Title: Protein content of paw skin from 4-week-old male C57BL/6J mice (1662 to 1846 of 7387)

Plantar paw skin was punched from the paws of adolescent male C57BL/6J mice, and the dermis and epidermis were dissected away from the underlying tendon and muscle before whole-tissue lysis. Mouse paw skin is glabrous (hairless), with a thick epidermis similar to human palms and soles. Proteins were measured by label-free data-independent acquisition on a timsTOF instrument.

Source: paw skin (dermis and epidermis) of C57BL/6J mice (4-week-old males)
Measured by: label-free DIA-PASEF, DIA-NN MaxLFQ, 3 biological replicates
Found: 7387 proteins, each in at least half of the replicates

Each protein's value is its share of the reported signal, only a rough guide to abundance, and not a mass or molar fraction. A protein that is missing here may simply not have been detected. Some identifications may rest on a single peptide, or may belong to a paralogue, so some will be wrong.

rank	gene	protein	abundance (ppm)
1662	Sh3bgrl3	SH3 domain-binding glutamic acid-rich-like protein 3	77
1663	Mical1	[F-actin]-monooxygenase MICAL1	77
1664	Ndufb2	NADH dehydrogenase [ubiquinone] 1 beta subcomplex subunit 2, mitochondrial	77
1665	Osbp	Oxysterol-binding protein 1	77
1666	Trnt1	CCA tRNA nucleotidyltransferase 1, mitochondrial	77
1667	Npc2	NPC intracellular cholesterol transporter 2	77
1668	Fam98b	Protein FAM98B	77
1669	Farsa	Phenylalanine--tRNA ligase alpha subunit	77
1670	Herc4	Probable E3 ubiquitin-protein ligase HERC4	77
1671	Csad	Cysteine sulfinic acid decarboxylase	77
1672	Acox1	Peroxisomal acyl-coenzyme A oxidase 1	77
1673	Picalm	Phosphatidylinositol-binding clathrin assembly protein	77
1674	Ankrd17	Ankyrin repeat domain-containing protein 17	76
1675	Rab22a/Rab31	Ras-related protein Rab-22A	76
1676	Hip1r	Huntingtin-interacting protein 1-related protein	76
1677	Hebp2	Heme-binding protein 2	76
1678	Bpnt1	3'(2'),5'-bisphosphate nucleotidase 1	76
1679	Hmgcs2	Hydroxymethylglutaryl-CoA synthase, mitochondrial	76
1680	Pacsin2	Protein kinase C and casein kinase substrate in neurons protein 2	76
1681	Srp54	Signal recognition particle subunit SRP54	76
1682	Safb	Scaffold attachment factor B1	76
1683	Gclm	Glutamate--cysteine ligase regulatory subunit	76
1684	Czib	CXXC motif containing zinc binding protein	76
1685	Sec14l4	SEC14-like protein 4	76
1686	Mcm2	DNA replication licensing factor MCM2	76
1687	Mrto4	mRNA turnover protein 4 homolog	76
1688	Tns2/Tns3	Tensin-2	76
1689	Lonp1	Lon protease homolog, mitochondrial	75
1690	Mcm7	DNA replication licensing factor MCM7	75
1691	Mri1	Methylthioribose-1-phosphate isomerase	75
1692	Snrpe	Small nuclear ribonucleoprotein E	75
1693	Metap2	Methionine aminopeptidase 2	75
1694	Nolc1	Nucleolar and coiled-body phosphoprotein 1	75
1695	Camk2a/Camk2b/Camk2d/…	Calcium/calmodulin-dependent protein kinase type II subunit alpha	75
1696	Dad1	Dolichyl-diphosphooligosaccharide--protein glycosyltransferase subunit DAD1	75
1697	Cavin2	Caveolae-associated protein 2	75
1698	Smarca5	SWI/SNF-related matrix-associated actin-dependent regulator of chromatin subfamily A member 5	75
1699	Grb2	Growth factor receptor-bound protein 2	75
1700	Sumo1	Small ubiquitin-related modifier 1	75
1701	Sod3	Extracellular superoxide dismutase [Cu-Zn]	75
1702	Itga3	Integrin alpha-3	75
1703	Gpd2	Glycerol-3-phosphate dehydrogenase, mitochondrial	75
1704	Ddx46	Probable ATP-dependent RNA helicase DDX46	75
1705	Igfbp7	Insulin-like growth factor-binding protein 7	74
1706	Ndufv2	NADH dehydrogenase [ubiquinone] flavoprotein 2, mitochondrial	74
1707	Cops7a	COP9 signalosome complex subunit 7a	74
1708	Nefm	Neurofilament medium polypeptide	74
1709	Paox	Peroxisomal N(1)-acetyl-spermine/spermidine oxidase	74
1710	Rufy1/Rufy2/Rufy3	RUN and FYVE domain-containing protein 1	74
1711	Efl1	Elongation factor-like GTPase 1	74
1712	Inmt	Indolethylamine N-methyltransferase	74
1713	Skp1	S-phase kinase-associated protein 1	74
1714	Glg1	Golgi apparatus protein 1	74
1715	Eif1/Eif1b	Eukaryotic translation initiation factor 1	74
1716	Esrp2	Epithelial splicing regulatory protein 2	74
1717	Gpx4	Phospholipid hydroperoxide glutathione peroxidase GPX4	74
1718	Vamp2/Vamp3	Vesicle-associated membrane protein 2	74
1719	Slc25a20	Mitochondrial carnitine/acylcarnitine carrier protein	74
1720	Zadh2		74
1721	Ptgs1	Prostaglandin G/H synthase 1	74
1722	Gsr	Glutathione reductase, mitochondrial	74
1723	Copz1	Coatomer subunit zeta-1	74
1724	Samm50	Sorting and assembly machinery component 50 homolog	73
1725	Lypla1	Acyl-protein thioesterase 1	73
1726	Pygl	Glycogen phosphorylase, liver form	73
1727	P3h2	Prolyl 3-hydroxylase 2	73
1728	Bicd2	Protein bicaudal D homolog 2	73
1729	Sf1	Splicing factor 1	73
1730	Suclg2	Succinate--CoA ligase [GDP-forming] subunit beta, mitochondrial	73
1731	Drg1	Developmentally-regulated GTP-binding protein 1	73
1732	Rps6ka3	Ribosomal protein S6 kinase alpha-3	73
1733	Dhfr	Dihydrofolate reductase	73
1734	Hnrnpll	Heterogeneous nuclear ribonucleoprotein L-like	73
1735	Pcyt1a/Pcyt1b	Choline-phosphate cytidylyltransferase A	73
1736	Nup98	Nuclear pore complex protein Nup98-Nup96	73
1737	Syne1	Nesprin-1	73
1738	Ssbp1	Single-stranded DNA-binding protein, mitochondrial	73
1739	Hspb8	Heat shock protein beta-8	73
1740	Pir	Pirin	73
1741	Zyx	Zyxin	72
1742	Bax	Apoptosis regulator BAX	72
1743	Denr	Density-regulated protein	72
1744	Tpd52	Tumor protein D52	72
1745	Nampt	Nicotinamide phosphoribosyltransferase	72
1746	Col4a2	Collagen alpha-2(IV) chain	72
1747	Psme3	Proteasome activator complex subunit 3	72
1748	Cnn2/Cnn3	Calponin-2	72
1749	Dera	Deoxyribose-phosphate aldolase	72
1750	Smu1	WD40 repeat-containing protein SMU1	72
1751	Eci1	Enoyl-CoA delta isomerase 1, mitochondrial	72
1752	Rprd1b	Regulation of nuclear pre-mRNA domain-containing protein 1B	72
1753	Gstm6	Glutathione S-transferase Mu 6	72
1754	Mpdu1	Mannose-P-dolichol utilization defect 1 protein	72
1755	Pspc1	Paraspeckle component 1	72
1756	Sema4c	Semaphorin-4C	72
1757	Plin4	Perilipin-4	72
1758	Mat2b	Methionine adenosyltransferase 2 subunit beta	71
1759	Emc2	ER membrane protein complex subunit 2	71
1760	Itih2	Inter-alpha-trypsin inhibitor heavy chain H2	71
1761	Cpped1	Serine/threonine-protein phosphatase CPPED1	71
1762	Vps4a/Vps4b	Vacuolar protein sorting-associated protein 4A	71
1763	Myo18a	Unconventional myosin-XVIIIa	71
1764	Tomm70	Mitochondrial import receptor subunit TOM70	71
1765	Cldn4	Claudin-4	71
1766	Ppp3r1	Calcineurin subunit B type 1	71
1767	Chdh	Choline dehydrogenase, mitochondrial	71
1768	Cd36	Platelet glycoprotein 4	71
1769	Rabep2	Rab GTPase-binding effector protein 2	71
1770	Palmd	Palmdelphin	71
1771	Ddx42	ATP-dependent RNA helicase DDX42	71
1772	Smarca1/Smarca5	SWI/SNF-related matrix-associated actin-dependent regulator of chromatin subfamily A member 1	71
1773	Tor1aip1	Torsin-1A-interacting protein 1	70
1774	Sytl1	Synaptotagmin-like protein 1	70
1775	Pdcd5	Programmed cell death protein 5	70
1776	Aacs	Acetoacetyl-CoA synthetase	70
1777	Krt36	Keratin, type I cuticular Ha6	70
1778	Lin7c	Protein lin-7 homolog C	70
1779	Brox	BRO1 domain-containing protein BROX	70
1780	Sec23b	Protein transport protein Sec23B	70
1781	Hibch	3-hydroxyisobutyryl-CoA hydrolase, mitochondrial	70
1782	Faf2	FAS-associated factor 2	70
1783	Ap1s1	AP-1 complex subunit sigma-1A	70
1784	Lama5	Laminin subunit alpha-5	70
1785	Rab29/Rab32/Rab38	Ras-related protein Rab-7L1	70
1786	Cr1l	Complement component receptor 1-like protein	70
1787	Cops5	COP9 signalosome complex subunit 5	70
1788	Ptgfrn	Prostaglandin F2 receptor negative regulator	70
1789	Scamp2	Secretory carrier-associated membrane protein 2	70
1790	Aldoc	Fructose-bisphosphate aldolase C	70
1791	Slk	STE20-like serine/threonine-protein kinase	70
1792	Ppig	Peptidyl-prolyl cis-trans isomerase G	70
1793	Casp3	Caspase-3	70
1794	Thoc1	THO complex subunit 1	70
1795	Plcb3	1-phosphatidylinositol 4,5-bisphosphate phosphodiesterase beta-3	70
1796	Rrm1	Ribonucleoside-diphosphate reductase large subunit	70
1797	Adi1	Acireductone dioxygenase	70
1798	Tpr	Nucleoprotein TPR	69
1799	Lsm4	U6 snRNA-associated Sm-like protein LSm4	69
1800	Galk1	Galactokinase	69
1801	Obp1a	Odorant-binding protein 1a	69
1802	Drg2	Developmentally-regulated GTP-binding protein 2	69
1803	Mcm5	DNA replication licensing factor MCM5	69
1804	Grhpr	Glyoxylate reductase/hydroxypyruvate reductase	69
1805	Arfgap2	ADP-ribosylation factor GTPase-activating protein 2	69
1806	Ccdc47	PAT complex subunit CCDC47	69
1807	Srsf9	Serine/arginine-rich splicing factor 9	69
1808	Ktn1	Kinectin	68
1809	Sptlc3	Serine palmitoyltransferase 3	68
1810	Gfap/Krt7/Krt73/…	Glial fibrillary acidic protein	68
1811	Itpr3	Inositol 1,4,5-trisphosphate-gated calcium channel ITPR3	68
1812	Mapk13	Mitogen-activated protein kinase 13	68
1813	Kera	Keratocan	68
1814	Rpl39	Large ribosomal subunit protein eL39	68
1815	Cdc5l	Cell division cycle 5-like protein	68
1816	Wasf2	Actin-binding protein WASF2	68
1817	Glyr1	Cytokine-like nuclear factor N-PAC	68
1818	Efhd1/Efhd2	EF-hand domain-containing protein D1	68
1819	Stat5a/Stat5b	Signal transducer and activator of transcription 5A	68
1820	Purb	Transcriptional regulator protein Pur-beta	68
1821	Pon2	Serum paraoxonase/arylesterase 2	68
1822	Lrrfip1/Lrrfip2	Leucine-rich repeat flightless-interacting protein 1	68
1823	Uqcrq	Cytochrome b-c1 complex subunit 8	68
1824	Ufd1	Ubiquitin recognition factor in ER-associated degradation protein 1	67
1825	Dnajc3	DnaJ homolog subfamily C member 3	67
1826	Krt75	Keratin, type II cytoskeletal 75	67
1827	Smc3	Structural maintenance of chromosomes protein 3	67
1828	Azgp1	Zinc-alpha-2-glycoprotein	67
1829	Susd2	Sushi domain-containing protein 2	67
1830	Huwe1	E3 ubiquitin-protein ligase HUWE1	67
1831	Atg3	Ubiquitin-like-conjugating enzyme ATG3	67
1832	Itih1	Inter-alpha-trypsin inhibitor heavy chain H1	67
1833	Flii	Protein flightless-1 homolog	67
1834	Cfl2	Cofilin-2	67
1835	Actr10	Actin-related protein 10	67
1836	Thbs3/Thbs4	Thrombospondin-3	67
1837	Cnbp	CCHC-type zinc finger nucleic acid binding protein	66
1838	Smarcc1/Smarcc2	SWI/SNF complex subunit SMARCC1	66
1839	Cab39	Calcium-binding protein 39	66
1840	Afdn	Afadin	66
1841	Adprs	ADP-ribosylhydrolase ARH3	66
1842	Ppil1	Peptidyl-prolyl cis-trans isomerase-like 1	66
1843	Ttc38	Tetratricopeptide repeat protein 38	66
1844	Cd47	Leukocyte surface antigen CD47	66
1845	Gpd1l	Glycerol-3-phosphate dehydrogenase 1-like protein	66
1846	Adprh	ADP-ribosylhydrolase ARH1	66